# WD repeat-containing protein 44 (wdr44) in Danio rerio [A5PN22]

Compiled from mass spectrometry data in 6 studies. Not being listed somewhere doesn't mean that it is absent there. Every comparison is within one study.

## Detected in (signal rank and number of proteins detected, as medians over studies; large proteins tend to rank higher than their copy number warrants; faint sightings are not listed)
  ventricle	#2300 of 5000 (1 study)
  atrium	#2600 of 5300 (1 study)
  sperm	#2500 of 4700 (1 study)
  liver	#2600 of 5200 (1 study)
  PAC2 cells	#2900 of 6400 (1 study)
  larva	#3800 of 6000 (1 study)

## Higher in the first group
  whole eyes of adult zebrafish | bbs1 knockout vs wild type | 9.1x (n=4)

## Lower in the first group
  zebrafish PAC2 embryonic cell line cultured cells | day 14 (stationary phase) vs day 8 (exponential phase) | 1.6x (n=4)